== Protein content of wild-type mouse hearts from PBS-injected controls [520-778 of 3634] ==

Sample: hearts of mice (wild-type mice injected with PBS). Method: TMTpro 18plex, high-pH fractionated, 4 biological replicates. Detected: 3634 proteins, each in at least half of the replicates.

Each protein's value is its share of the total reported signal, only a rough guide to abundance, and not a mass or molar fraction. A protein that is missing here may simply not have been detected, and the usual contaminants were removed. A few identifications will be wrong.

{"Symbol": "Nceh1", "Protein name": "Neutral cholesterol ester hydrolase 1", "Abundance (%)": 0.025}
{"Symbol": "Hnrnpd", "Protein name": "Heterogeneous nuclear ribonucleoprotein D0", "Abundance (%)": 0.025}
{"Symbol": "Mtfp1", "Protein name": "Mitochondrial fission process protein 1", "Abundance (%)": 0.025}
{"Symbol": "Snrnp200", "Protein name": "U5 small nuclear ribonucleoprotein 200 kDa helicase", "Abundance (%)": 0.025}
{"Symbol": "Agl", "Protein name": "Glycogen debranching enzyme", "Abundance (%)": 0.025}
{"Symbol": "Lgals1", "Protein name": "Galectin-1", "Abundance (%)": 0.024}
{"Symbol": "Cfl2", "Protein name": "Cofilin-2", "Abundance (%)": 0.024}
{"Symbol": "Rdx", "Protein name": "Radixin", "Abundance (%)": 0.024}
{"Symbol": "Tpr", "Protein name": "Nucleoprotein TPR", "Abundance (%)": 0.024}
{"Symbol": "Grpel1", "Protein name": "GrpE protein homolog 1, mitochondrial", "Abundance (%)": 0.024}
{"Symbol": "Rpl5", "Protein name": "Large ribosomal subunit protein uL18", "Abundance (%)": 0.024}
{"Symbol": "Prkar1a", "Protein name": "cAMP-dependent protein kinase type I-alpha regulatory subunit", "Abundance (%)": 0.024}
{"Symbol": "Fasn", "Protein name": "Fatty acid synthase", "Abundance (%)": 0.024}
{"Symbol": "Cct3", "Protein name": "T-complex protein 1 subunit gamma", "Abundance (%)": 0.024}
{"Symbol": "Dnaja2", "Protein name": "DnaJ homolog subfamily A member 2", "Abundance (%)": 0.024}
{"Symbol": "Ndufb7", "Protein name": "NADH dehydrogenase [ubiquinone] 1 beta subcomplex subunit 7", "Abundance (%)": 0.024}
{"Symbol": "Snd1", "Protein name": "Staphylococcal nuclease domain-containing protein 1", "Abundance (%)": 0.024}
{"Symbol": "Pc", "Protein name": "Pyruvate carboxylase, mitochondrial", "Abundance (%)": 0.024}
{"Symbol": "Rtn4ip1", "Protein name": "NAD(P)H oxidoreductase RTN4IP1, mitochondrial", "Abundance (%)": 0.024}
{"Symbol": "Vapa", "Protein name": "Vesicle-associated membrane protein-associated protein A", "Abundance (%)": 0.024}
{"Symbol": "Synpo", "Protein name": "Synaptopodin", "Abundance (%)": 0.024}
{"Symbol": "Apoo", "Protein name": "MICOS complex subunit Mic26", "Abundance (%)": 0.024}
{"Symbol": "Acadsb", "Protein name": "Short/branched chain specific acyl-CoA dehydrogenase, mitochondrial", "Abundance (%)": 0.024}
{"Symbol": "Mecp2", "Protein name": "Methyl-CpG-binding protein 2", "Abundance (%)": 0.024}
{"Symbol": "Cdh13", "Protein name": "Cadherin-13", "Abundance (%)": 0.024}
{"Symbol": "Slc16a1", "Protein name": "Monocarboxylate transporter 1", "Abundance (%)": 0.024}
{"Symbol": "Rps16", "Protein name": "Small ribosomal subunit protein uS9", "Abundance (%)": 0.023}
{"Symbol": "Coq5", "Protein name": "2-methoxy-6-polyprenyl-1,4-benzoquinol methylase, mitochondrial", "Abundance (%)": 0.023}
{"Symbol": "Wdr1", "Protein name": "WD repeat-containing protein 1", "Abundance (%)": 0.023}
{"Symbol": "Mypn", "Protein name": "Myopalladin", "Abundance (%)": 0.023}
{"Symbol": "Epb41", "Protein name": "Protein 4.1", "Abundance (%)": 0.023}
{"Symbol": "Gstp1", "Protein name": "Glutathione S-transferase P 1", "Abundance (%)": 0.023}
{"Symbol": "Actn1", "Protein name": "Alpha-actinin-1", "Abundance (%)": 0.023}
{"Symbol": "Camk2d", "Protein name": "Calcium/calmodulin-dependent protein kinase type II subunit delta", "Abundance (%)": 0.023}
{"Symbol": "Myh10", "Protein name": "Myosin-10", "Abundance (%)": 0.023}
{"Symbol": "Bckdha", "Protein name": "2-oxoisovalerate dehydrogenase subunit alpha, mitochondrial", "Abundance (%)": 0.023}
{"Symbol": "Bcap31", "Protein name": "B-cell receptor-associated protein 31", "Abundance (%)": 0.023}
{"Symbol": "Usp9x", "Protein name": "Ubiquitin carboxyl-terminal hydrolase 9X", "Abundance (%)": 0.023}
{"Symbol": "Glud1", "Protein name": "Glutamate dehydrogenase 1, mitochondrial", "Abundance (%)": 0.023}
{"Symbol": "Pgm5", "Protein name": "Phosphoglucomutase-like protein 5", "Abundance (%)": 0.023}
{"Symbol": "Col15a1", "Protein name": "Collagen alpha-1(XV) chain", "Abundance (%)": 0.023}
{"Symbol": "Cald1", "Protein name": "Caldesmon 1", "Abundance (%)": 0.023}
{"Symbol": "Ap2m1", "Protein name": "AP-2 complex subunit mu", "Abundance (%)": 0.023}
{"Symbol": "Palld", "Protein name": "Palladin", "Abundance (%)": 0.023}
{"Symbol": "Rpl26", "Protein name": "Large ribosomal subunit protein uL24", "Abundance (%)": 0.023}
{"Symbol": "Hspb8", "Protein name": "Heat shock protein beta-8", "Abundance (%)": 0.022}
{"Symbol": "Ap2a1", "Protein name": "AP-2 complex subunit alpha-1", "Abundance (%)": 0.022}
{"Symbol": "Rpl23", "Protein name": "Large ribosomal subunit protein uL14", "Abundance (%)": 0.022}
{"Symbol": "Rps19", "Protein name": "Small ribosomal subunit protein eS19", "Abundance (%)": 0.022}
{"Symbol": "Cse1l", "Protein name": "Exportin-2", "Abundance (%)": 0.022}
{"Symbol": "Pacsin3", "Protein name": "Protein kinase C and casein kinase II substrate protein 3", "Abundance (%)": 0.022}
{"Symbol": "Ckap5", "Protein name": "Cytoskeleton-associated protein 5", "Abundance (%)": 0.022}
{"Symbol": "Anxa7", "Protein name": "Annexin A7", "Abundance (%)": 0.022}
{"Symbol": "Ndufb3", "Protein name": "NADH dehydrogenase [ubiquinone] 1 beta subcomplex subunit 3", "Abundance (%)": 0.022}
{"Symbol": "Ecpas", "Protein name": "Proteasome adapter and scaffold protein ECM29", "Abundance (%)": 0.022}
{"Symbol": "Myot", "Protein name": "Myotilin", "Abundance (%)": 0.022}
{"Symbol": "Apoe", "Protein name": "Apolipoprotein E", "Abundance (%)": 0.022}
{"Symbol": "H1-5", "Protein name": "Histone H1.5", "Abundance (%)": 0.022}
{"Symbol": "Xpo1", "Protein name": "Exportin-1", "Abundance (%)": 0.022}
{"Symbol": "Sec31a", "Protein name": "Protein transport protein Sec31A", "Abundance (%)": 0.022}
{"Symbol": "Igf2r", "Protein name": "Cation-independent mannose-6-phosphate receptor", "Abundance (%)": 0.022}
{"Symbol": "Lum", "Protein name": "Lumican", "Abundance (%)": 0.021}
{"Symbol": "Epb41l2", "Protein name": "Band 4.1-like protein 2", "Abundance (%)": 0.021}
{"Symbol": "Micos13", "Protein name": "MICOS complex subunit MIC13", "Abundance (%)": 0.021}
{"Symbol": "Acot13", "Protein name": "Acyl-coenzyme A thioesterase 13", "Abundance (%)": 0.021}
{"Symbol": "Ddb1", "Protein name": "DNA damage-binding protein 1", "Abundance (%)": 0.021}
{"Symbol": "Cct2", "Protein name": "T-complex protein 1 subunit beta", "Abundance (%)": 0.021}
{"Symbol": "Ephx1", "Protein name": "Epoxide hydrolase 1", "Abundance (%)": 0.021}
{"Symbol": "Gfm1", "Protein name": "Elongation factor G, mitochondrial", "Abundance (%)": 0.021}
{"Symbol": "Atp5f1d", "Protein name": "ATP synthase F(1) complex subunit delta, mitochondrial", "Abundance (%)": 0.021}
{"Symbol": "Mpc2", "Protein name": "Mitochondrial pyruvate carrier 2", "Abundance (%)": 0.021}
{"Symbol": "Rpl28", "Protein name": "Large ribosomal subunit protein eL28", "Abundance (%)": 0.021}
{"Symbol": "Oxsr1", "Protein name": "Serine/threonine-protein kinase OSR1", "Abundance (%)": 0.021}
{"Symbol": "Ppp1r12a", "Protein name": "Protein phosphatase 1 regulatory subunit 12A", "Abundance (%)": 0.021}
{"Symbol": "Ywhaq", "Protein name": "14-3-3 protein theta", "Abundance (%)": 0.021}
{"Symbol": "Cap2", "Protein name": "Adenylyl cyclase-associated protein 2", "Abundance (%)": 0.021}
{"Symbol": "Me3", "Protein name": "NADP-dependent malic enzyme, mitochondrial", "Abundance (%)": 0.021}
{"Symbol": "Mmut", "Protein name": "Methylmalonyl-CoA mutase, mitochondrial", "Abundance (%)": 0.021}
{"Symbol": "Tpm2", "Protein name": "Tropomyosin beta chain", "Abundance (%)": 0.021}
{"Symbol": "Top2b", "Protein name": "DNA topoisomerase 2-beta", "Abundance (%)": 0.021}
{"Symbol": "Anxa11", "Protein name": "Annexin A11", "Abundance (%)": 0.021}
{"Symbol": "Plaa", "Protein name": "Phospholipase A-2-activating protein", "Abundance (%)": 0.021}
{"Symbol": "Usp5", "Protein name": "Ubiquitin carboxyl-terminal hydrolase 5", "Abundance (%)": 0.021}
{"Symbol": "Ank3", "Protein name": "Ankyrin-3", "Abundance (%)": 0.02}
{"Symbol": "Gpd2", "Protein name": "Glycerol-3-phosphate dehydrogenase, mitochondrial", "Abundance (%)": 0.02}
{"Symbol": "Nudc", "Protein name": "Nuclear migration protein nudC", "Abundance (%)": 0.02}
{"Symbol": "Mtx2", "Protein name": "Metaxin-2", "Abundance (%)": 0.02}
{"Symbol": "Coq3", "Protein name": "Ubiquinone biosynthesis O-methyltransferase, mitochondrial", "Abundance (%)": 0.02}
{"Symbol": "Psmd11", "Protein name": "26S proteasome non-ATPase regulatory subunit 11", "Abundance (%)": 0.02}
{"Symbol": "Smc1a", "Protein name": "Structural maintenance of chromosomes protein 1A", "Abundance (%)": 0.02}
{"Symbol": "Tbrg4", "Protein name": "FAST kinase domain-containing protein 4", "Abundance (%)": 0.02}
{"Symbol": "Ywhah", "Protein name": "14-3-3 protein eta", "Abundance (%)": 0.02}
{"Symbol": "Myl9", "Protein name": "Myosin regulatory light polypeptide 9", "Abundance (%)": 0.02}
{"Symbol": "Nomo1", "Protein name": "BOS complex subunit NOMO1", "Abundance (%)": 0.02}
{"Symbol": "Palmd", "Protein name": "Palmdelphin", "Abundance (%)": 0.02}
{"Symbol": "L2hgdh", "Protein name": "L-2-hydroxyglutarate dehydrogenase, mitochondrial", "Abundance (%)": 0.02}
{"Symbol": "Rps2", "Protein name": "Small ribosomal subunit protein uS5", "Abundance (%)": 0.02}
{"Symbol": "Csnk2b", "Protein name": "Casein kinase II subunit beta", "Abundance (%)": 0.02}
{"Symbol": "Rab11b", "Protein name": "Ras-related protein Rab-11B", "Abundance (%)": 0.02}
{"Symbol": "Gk", "Protein name": "Glycerol kinase", "Abundance (%)": 0.02}
{"Symbol": "Pam", "Protein name": "Peptidyl-glycine alpha-amidating monooxygenase", "Abundance (%)": 0.02}
{"Symbol": "Hnrnpa3", "Protein name": "Heterogeneous nuclear ribonucleoprotein A3", "Abundance (%)": 0.02}
{"Symbol": "Hmgb1", "Protein name": "High mobility group protein B1", "Abundance (%)": 0.02}
{"Symbol": "Spr", "Protein name": "Sepiapterin reductase", "Abundance (%)": 0.02}
{"Symbol": "Sacm1l", "Protein name": "Phosphatidylinositol-3-phosphatase SAC1", "Abundance (%)": 0.02}
{"Symbol": "Kng1", "Protein name": "Kininogen-1", "Abundance (%)": 0.02}
{"Symbol": "Gdi2", "Protein name": "Rab GDP dissociation inhibitor beta", "Abundance (%)": 0.02}
{"Symbol": "Slc12a7", "Protein name": "Solute carrier family 12 member 7", "Abundance (%)": 0.02}
{"Symbol": "Dnaja4", "Protein name": "DnaJ homolog subfamily A member 4", "Abundance (%)": 0.02}
{"Symbol": "Mcur1", "Protein name": "Mitochondrial calcium uniporter regulator 1", "Abundance (%)": 0.02}
{"Symbol": "Rps11", "Protein name": "Small ribosomal subunit protein uS17", "Abundance (%)": 0.019}
{"Symbol": "Rps18", "Protein name": "Small ribosomal subunit protein uS13", "Abundance (%)": 0.019}
{"Symbol": "Bcat2", "Protein name": "Branched-chain-amino-acid aminotransferase, mitochondrial", "Abundance (%)": 0.019}
{"Symbol": "Cttn", "Protein name": "Src substrate cortactin", "Abundance (%)": 0.019}
{"Symbol": "Gpd1", "Protein name": "Glycerol-3-phosphate dehydrogenase [NAD(+)], cytoplasmic", "Abundance (%)": 0.019}
{"Symbol": "Lims1", "Protein name": "LIM and senescent cell antigen-like-containing domain protein 1", "Abundance (%)": 0.019}
{"Symbol": "Macroh2a1", "Protein name": "Core histone macro-H2A.1", "Abundance (%)": 0.019}
{"Symbol": "Rpl19", "Protein name": "Large ribosomal subunit protein eL19", "Abundance (%)": 0.019}
{"Symbol": "Agpat3", "Protein name": "1-acyl-sn-glycerol-3-phosphate acyltransferase gamma", "Abundance (%)": 0.019}
{"Symbol": "Vwf", "Protein name": "von Willebrand factor", "Abundance (%)": 0.019}
{"Symbol": "Gys1", "Protein name": "Glycogen [starch] synthase, muscle", "Abundance (%)": 0.019}
{"Symbol": "Ctsd", "Protein name": "Cathepsin D", "Abundance (%)": 0.019}
{"Symbol": "Rps13", "Protein name": "Small ribosomal subunit protein uS15", "Abundance (%)": 0.019}
{"Symbol": "Gpx4", "Protein name": "Phospholipid hydroperoxide glutathione peroxidase GPX4", "Abundance (%)": 0.019}
{"Symbol": "Capn2", "Protein name": "Calpain-2 catalytic subunit", "Abundance (%)": 0.019}
{"Symbol": "Smc3", "Protein name": "Structural maintenance of chromosomes protein 3", "Abundance (%)": 0.019}
{"Symbol": "Ndufb11", "Protein name": "NADH dehydrogenase [ubiquinone] 1 beta subcomplex subunit 11, mitochondrial", "Abundance (%)": 0.019}
{"Symbol": "Gnas", "Protein name": "Guanine nucleotide-binding protein G(s) subunit alpha isoforms XLas", "Abundance (%)": 0.019}
{"Symbol": "Hnrnpc", "Protein name": "Heterogeneous nuclear ribonucleoproteins C1/C2", "Abundance (%)": 0.019}
{"Symbol": "Hnrnpr", "Protein name": "Heterogeneous nuclear ribonucleoprotein R", "Abundance (%)": 0.019}
{"Symbol": "Appl1", "Protein name": "DCC-interacting protein 13-alpha", "Abundance (%)": 0.019}
{"Symbol": "Mfn1", "Protein name": "Mitofusin-1", "Abundance (%)": 0.019}
{"Symbol": "Golga4", "Protein name": "Golgin subfamily A member 4", "Abundance (%)": 0.019}
{"Symbol": "Psmc6", "Protein name": "26S proteasome regulatory subunit 10B", "Abundance (%)": 0.019}
{"Symbol": "Osbp", "Protein name": "Oxysterol-binding protein 1", "Abundance (%)": 0.019}
{"Symbol": "Cisd3", "Protein name": "CDGSH iron-sulfur domain-containing protein 3, mitochondrial", "Abundance (%)": 0.019}
{"Symbol": "Serpinb6", "Protein name": "Serpin B6", "Abundance (%)": 0.019}
{"Symbol": "Fth1", "Protein name": "Ferritin heavy chain", "Abundance (%)": 0.019}
{"Symbol": "Bsg", "Protein name": "Basigin", "Abundance (%)": 0.019}
{"Symbol": "Flii", "Protein name": "Protein flightless-1 homolog", "Abundance (%)": 0.019}
{"Symbol": "Lnpep", "Protein name": "Leucyl-cystinyl aminopeptidase", "Abundance (%)": 0.019}
{"Symbol": "Plg", "Protein name": "Plasminogen", "Abundance (%)": 0.019}
{"Symbol": "Psmc2", "Protein name": "26S proteasome regulatory subunit 7", "Abundance (%)": 0.019}
{"Symbol": "Bcl2l13", "Protein name": "Bcl-2-like protein 13", "Abundance (%)": 0.019}
{"Symbol": "Psmd4", "Protein name": "26S proteasome non-ATPase regulatory subunit 4", "Abundance (%)": 0.019}
{"Symbol": "Sgcd", "Protein name": "Delta-sarcoglycan", "Abundance (%)": 0.019}
{"Symbol": "Ndufaf2", "Protein name": "NADH dehydrogenase [ubiquinone] 1 alpha subcomplex assembly factor 2", "Abundance (%)": 0.019}
{"Symbol": "Mvp", "Protein name": "Major vault protein", "Abundance (%)": 0.018}
{"Symbol": "Hnrnpul2", "Protein name": "Heterogeneous nuclear ribonucleoprotein U-like protein 2", "Abundance (%)": 0.018}
{"Symbol": "Myh7b", "Protein name": "Myosin-7B", "Abundance (%)": 0.018}
{"Symbol": "Uso1", "Protein name": "General vesicular transport factor p115", "Abundance (%)": 0.018}
{"Symbol": "Kank2", "Protein name": "KN motif and ankyrin repeat domain-containing protein 2", "Abundance (%)": 0.018}
{"Symbol": "Syne1", "Protein name": "Nesprin-1", "Abundance (%)": 0.018}
{"Symbol": "Pafah1b1", "Protein name": "Platelet-activating factor acetylhydrolase IB subunit beta", "Abundance (%)": 0.018}
{"Symbol": "Thrap3", "Protein name": "Thyroid hormone receptor-associated protein 3", "Abundance (%)": 0.018}
{"Symbol": "Acyp2", "Protein name": "Acylphosphatase-2", "Abundance (%)": 0.018}
{"Symbol": "Ahsa1", "Protein name": "Activator of 90 kDa heat shock protein ATPase homolog 1", "Abundance (%)": 0.018}
{"Symbol": "Ptgr3", "Protein name": "Prostaglandin reductase-3", "Abundance (%)": 0.018}
{"Symbol": "Rab14", "Protein name": "Ras-related protein Rab-14", "Abundance (%)": 0.018}
{"Symbol": "Prelp", "Protein name": "Prolargin", "Abundance (%)": 0.018}
{"Symbol": "Por", "Protein name": "NADPH--cytochrome P450 reductase", "Abundance (%)": 0.018}
{"Symbol": "Pdk1", "Protein name": "[Pyruvate dehydrogenase (acetyl-transferring)] kinase isozyme 1, mitochondrial", "Abundance (%)": 0.018}
{"Symbol": "Pura", "Protein name": "Transcriptional activator protein Pur-alpha", "Abundance (%)": 0.018}
{"Symbol": "Dag1", "Protein name": "Dystroglycan 1", "Abundance (%)": 0.018}
{"Symbol": "Esyt1", "Protein name": "Extended synaptotagmin-1", "Abundance (%)": 0.018}
{"Symbol": "Gja1", "Protein name": "Gap junction alpha-1 protein", "Abundance (%)": 0.018}
{"Symbol": "Acox1", "Protein name": "Peroxisomal acyl-coenzyme A oxidase 1", "Abundance (%)": 0.018}
{"Symbol": "Ces1d", "Protein name": "Carboxylesterase 1D", "Abundance (%)": 0.018}
{"Symbol": "Afg1l", "Protein name": "AFG1-like ATPase", "Abundance (%)": 0.018}
{"Symbol": "Pdia6", "Protein name": "Protein disulfide-isomerase A6", "Abundance (%)": 0.018}
{"Symbol": "Rps29", "Protein name": "Small ribosomal subunit protein uS14", "Abundance (%)": 0.018}
{"Symbol": "Rpl13", "Protein name": "Large ribosomal subunit protein eL13", "Abundance (%)": 0.018}
{"Symbol": "Mgll", "Protein name": "Monoglyceride lipase", "Abundance (%)": 0.018}
{"Symbol": "Cdc37", "Protein name": "Hsp90 co-chaperone Cdc37", "Abundance (%)": 0.018}
{"Symbol": "Akap1", "Protein name": "A-kinase anchor protein 1, mitochondrial", "Abundance (%)": 0.018}
{"Symbol": "Rps8", "Protein name": "Small ribosomal subunit protein eS8", "Abundance (%)": 0.018}
{"Symbol": "Ppp2r5a", "Protein name": "Serine/threonine-protein phosphatase 2A 56 kDa regulatory subunit alpha isoform", "Abundance (%)": 0.017}
{"Symbol": "Tpm3", "Protein name": "Tropomyosin alpha-3 chain", "Abundance (%)": 0.017}
{"Symbol": "Gstm2", "Protein name": "Glutathione S-transferase Mu 2", "Abundance (%)": 0.017}
{"Symbol": "Dnajc11", "Protein name": "DnaJ homolog subfamily C member 11", "Abundance (%)": 0.017}
{"Symbol": "Abcb8", "Protein name": "Mitochondrial potassium channel ATP-binding subunit", "Abundance (%)": 0.017}
{"Symbol": "Cap1", "Protein name": "Adenylyl cyclase-associated protein 1", "Abundance (%)": 0.017}
{"Symbol": "Fhod3", "Protein name": "FH1/FH2 domain-containing protein 3", "Abundance (%)": 0.017}
{"Symbol": "Ap2a2", "Protein name": "AP-2 complex subunit alpha-2", "Abundance (%)": 0.017}
{"Symbol": "Rab10", "Protein name": "Ras-related protein Rab-10", "Abundance (%)": 0.017}
{"Symbol": "Rpl29", "Protein name": "Large ribosomal subunit protein eL29", "Abundance (%)": 0.017}
{"Symbol": "Ube2n", "Protein name": "Ubiquitin-conjugating enzyme E2 N", "Abundance (%)": 0.017}
{"Symbol": "Itga6", "Protein name": "Integrin alpha-6", "Abundance (%)": 0.017}
{"Symbol": "Vps35", "Protein name": "Vacuolar protein sorting-associated protein 35", "Abundance (%)": 0.017}
{"Symbol": "Rab1a", "Protein name": "Ras-related protein Rab-1A", "Abundance (%)": 0.017}
{"Symbol": "Prdx6", "Protein name": "Peroxiredoxin-6", "Abundance (%)": 0.017}
{"Symbol": "Rpl23a", "Protein name": "Large ribosomal subunit protein uL23", "Abundance (%)": 0.017}
{"Symbol": "Hsd17b8", "Protein name": "(3R)-3-hydroxyacyl-CoA dehydrogenase", "Abundance (%)": 0.017}
{"Symbol": "Abcd3", "Protein name": "ATP-binding cassette sub-family D member 3", "Abundance (%)": 0.017}
{"Symbol": "Sccpdh", "Protein name": "Saccharopine dehydrogenase-like oxidoreductase", "Abundance (%)": 0.017}
{"Symbol": "Gstm1", "Protein name": "Glutathione S-transferase Mu 1", "Abundance (%)": 0.017}
{"Symbol": "Ctnnd1", "Protein name": "Catenin delta-1", "Abundance (%)": 0.017}
{"Symbol": "Rac1", "Protein name": "Ras-related C3 botulinum toxin substrate 1", "Abundance (%)": 0.017}
{"Symbol": "Supv3l1", "Protein name": "ATP-dependent RNA helicase SUPV3L1, mitochondrial", "Abundance (%)": 0.017}
{"Symbol": "Aldh5a1", "Protein name": "Succinate-semialdehyde dehydrogenase, mitochondrial", "Abundance (%)": 0.017}
{"Symbol": "Bcam", "Protein name": "Basal cell adhesion molecule", "Abundance (%)": 0.017}
{"Symbol": "Agrn", "Protein name": "Agrin", "Abundance (%)": 0.017}
{"Symbol": "Postn", "Protein name": "Periostin", "Abundance (%)": 0.017}
{"Symbol": "Clip1", "Protein name": "CAP-Gly domain-containing linker protein 1", "Abundance (%)": 0.017}
{"Symbol": "Acaa1a", "Protein name": "3-ketoacyl-CoA thiolase A, peroxisomal", "Abundance (%)": 0.017}
{"Symbol": "Perm1", "Protein name": "PGC-1 and ERR-induced regulator in muscle protein 1", "Abundance (%)": 0.017}
{"Symbol": "Cul5", "Protein name": "Cullin-5", "Abundance (%)": 0.017}
{"Symbol": "Ndufb8", "Protein name": "NADH dehydrogenase [ubiquinone] 1 beta subcomplex subunit 8, mitochondrial", "Abundance (%)": 0.017}
{"Symbol": "Ak4", "Protein name": "Adenylate kinase 4, mitochondrial", "Abundance (%)": 0.017}
{"Symbol": "Hnrnpab", "Protein name": "Heterogeneous nuclear ribonucleoprotein A/B", "Abundance (%)": 0.017}
{"Symbol": "Ddx1", "Protein name": "ATP-dependent RNA helicase DDX1", "Abundance (%)": 0.017}
{"Symbol": "Eef1a1", "Protein name": "Elongation factor 1-alpha 1", "Abundance (%)": 0.017}
{"Symbol": "Mlycd", "Protein name": "Malonyl-CoA decarboxylase, mitochondrial", "Abundance (%)": 0.017}
{"Symbol": "Ptpn11", "Protein name": "Tyrosine-protein phosphatase non-receptor type 11", "Abundance (%)": 0.017}
{"Symbol": "Psmc4", "Protein name": "26S proteasome regulatory subunit 6B", "Abundance (%)": 0.017}
{"Symbol": "Rhoa", "Protein name": "Transforming protein RhoA", "Abundance (%)": 0.017}
{"Symbol": "Tfrc", "Protein name": "Transferrin receptor protein 1", "Abundance (%)": 0.016}
{"Symbol": "Flot2", "Protein name": "Flotillin-2", "Abundance (%)": 0.016}
{"Symbol": "Rps6", "Protein name": "Small ribosomal subunit protein eS6", "Abundance (%)": 0.016}
{"Symbol": "Mug1", "Protein name": "Murinoglobulin-1", "Abundance (%)": 0.016}
{"Symbol": "Dglucy", "Protein name": "D-glutamate cyclase, mitochondrial", "Abundance (%)": 0.016}
{"Symbol": "Myh13", "Protein name": "Myosin, heavy polypeptide 13, skeletal muscle", "Abundance (%)": 0.016}
{"Symbol": "Rpl32", "Protein name": "Large ribosomal subunit protein eL32", "Abundance (%)": 0.016}
{"Symbol": "Nes", "Protein name": "Nestin", "Abundance (%)": 0.016}
{"Symbol": "Cyb5r3", "Protein name": "NADH-cytochrome b5 reductase 3", "Abundance (%)": 0.016}
{"Symbol": "Mmaa", "Protein name": "Methylmalonic aciduria type A homolog, mitochondrial", "Abundance (%)": 0.016}
{"Symbol": "Nono", "Protein name": "Non-POU domain-containing octamer-binding protein", "Abundance (%)": 0.016}
{"Symbol": "Ankrd1", "Protein name": "Ankyrin repeat domain-containing protein 1", "Abundance (%)": 0.016}
{"Symbol": "Gcdh", "Protein name": "Glutaryl-CoA dehydrogenase, mitochondrial", "Abundance (%)": 0.016}
{"Symbol": "Akr7a2", "Protein name": "Aflatoxin B1 aldehyde reductase member 2", "Abundance (%)": 0.016}
{"Symbol": "Gnai2", "Protein name": "Guanine nucleotide-binding protein G(i) subunit alpha-2", "Abundance (%)": 0.016}
{"Symbol": "Serpina1e", "Protein name": "Alpha-1-antitrypsin 1-5", "Abundance (%)": 0.016}
{"Symbol": "Ndufa3", "Protein name": "NADH dehydrogenase [ubiquinone] 1 alpha subcomplex subunit 3", "Abundance (%)": 0.016}
{"Symbol": "Hhatl", "Protein name": "Protein-cysteine N-palmitoyltransferase HHAT-like protein", "Abundance (%)": 0.016}
{"Symbol": "Srsf1", "Protein name": "Serine/arginine-rich splicing factor 1", "Abundance (%)": 0.016}
{"Symbol": "Sirt3", "Protein name": "NAD-dependent protein deacetylase sirtuin-3", "Abundance (%)": 0.016}
{"Symbol": "Tagln", "Protein name": "Transgelin", "Abundance (%)": 0.016}
{"Symbol": "Tnxb", "Protein name": "Tenascin XB", "Abundance (%)": 0.016}
{"Symbol": "Cbr4", "Protein name": "3-oxoacyl-[acyl-carrier-protein] reductase", "Abundance (%)": 0.016}
{"Symbol": "Pakap", "Protein name": "PALM2-AKAP2 fusion protein", "Abundance (%)": 0.016}
{"Symbol": "Ccdc90b", "Protein name": "Coiled-coil domain-containing protein 90B, mitochondrial", "Abundance (%)": 0.016}
{"Symbol": "Psmd6", "Protein name": "26S proteasome non-ATPase regulatory subunit 6", "Abundance (%)": 0.016}
{"Symbol": "Rab7a", "Protein name": "Ras-related protein Rab-7a", "Abundance (%)": 0.016}
{"Symbol": "Inpp5a", "Protein name": "Inositol polyphosphate-5-phosphatase A", "Abundance (%)": 0.016}
{"Symbol": "Fkbp3", "Protein name": "Peptidyl-prolyl cis-trans isomerase FKBP3", "Abundance (%)": 0.016}
{"Symbol": "Atpaf1", "Protein name": "ATP synthase mitochondrial F1 complex assembly factor 1", "Abundance (%)": 0.016}
{"Symbol": "Hpx", "Protein name": "Hemopexin", "Abundance (%)": 0.016}
{"Symbol": "Rps24", "Protein name": "Small ribosomal subunit protein eS24", "Abundance (%)": 0.016}
{"Symbol": "Apobec2", "Protein name": "C->U-editing enzyme APOBEC-2", "Abundance (%)": 0.016}
{"Symbol": "Eif3l", "Protein name": "Eukaryotic translation initiation factor 3 subunit L", "Abundance (%)": 0.016}
{"Symbol": "Ppib", "Protein name": "Peptidyl-prolyl cis-trans isomerase B", "Abundance (%)": 0.016}
{"Symbol": "Col1a1", "Protein name": "Collagen alpha-1(I) chain", "Abundance (%)": 0.015}
{"Symbol": "Hsd17b10", "Protein name": "3-hydroxyacyl-CoA dehydrogenase type-2", "Abundance (%)": 0.015}
{"Symbol": "Plxnb2", "Protein name": "Plexin-B2", "Abundance (%)": 0.015}
{"Symbol": "Clpb", "Protein name": "Mitochondrial disaggregase", "Abundance (%)": 0.015}
{"Symbol": "Hint1", "Protein name": "Adenosine 5'-monophosphoramidase HINT1", "Abundance (%)": 0.015}
{"Symbol": "Safb", "Protein name": "Scaffold attachment factor B1", "Abundance (%)": 0.015}
{"Symbol": "Rps10", "Protein name": "Small ribosomal subunit protein eS10", "Abundance (%)": 0.015}
{"Symbol": "Pi4ka", "Protein name": "Phosphatidylinositol 4-kinase alpha", "Abundance (%)": 0.015}